## Arabidopsis thaliana UDP-glucose 4-epimerase 5 (UGE5)

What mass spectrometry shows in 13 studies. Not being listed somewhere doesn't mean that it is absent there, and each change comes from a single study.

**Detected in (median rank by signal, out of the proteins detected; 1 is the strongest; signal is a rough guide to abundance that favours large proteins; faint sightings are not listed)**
* seed [no. 2200 of 7800 (1 study)]
* root [no. 3000 of 6600 (5 studies, 2000 to 3300)]
* leaf [no. 2500 of 3700 (1 study)]
* seedling [no. 4100 of 6800 (1 study)]

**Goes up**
* ciaf1-1 mutant vs wild type Col-0, in leaves of mature rosette of Arabidopsis thaliana: 1.6x (n=2)
* pNHP1 line vs wild type, in leaves of 28-day-old Arabidopsis thaliana plants: quantified only in pNHP1 (n=3)
* pNHP2 line vs wild type, in leaves of 28-day-old Arabidopsis thaliana plants: quantified only in pNHP2 (n=3)
* Cvi-0 vs Col-0, imbibed seeds, monosomal fraction, in seeds of Arabidopsis thaliana accession Cvi-0 vs seeds of Arabidopsis thaliana accession Col-0: 2.1x (n=3)
* Cvi-0 vs Col-0, imbibed seeds, polysomal fraction, in seeds of Arabidopsis thaliana accession Cvi-0 vs seeds of Arabidopsis thaliana accession Col-0: 2.3x (n=3)
* var1-1 mutant vs wild type, under cold stress at 12 °C, in whole Arabidopsis thaliana plants: 2.8x (n=3)
* nitrogen starvation vs control with nitrogen, in Arabidopsis thaliana Col-0 plants: 2.6x (n=4)
* nitrogen starvation vs control with nitrogen, in atg5 knockout, in Arabidopsis thaliana plants: 20x (n=4)
* nitrogen starvation vs control with nitrogen, in atg7 knockout, in Arabidopsis thaliana plants: 9.7x (n=4)
* nitrogen starvation vs control with nitrogen, in atg8 nine-gene mutant, in Arabidopsis thaliana plants: 7.7x (n=4)

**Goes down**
* 10 mM KNO3 vs 1 mM KNO3, in Col-0 wild type, in roots of 11-day-old Arabidopsis thaliana seedlings: 1.5x (n=4)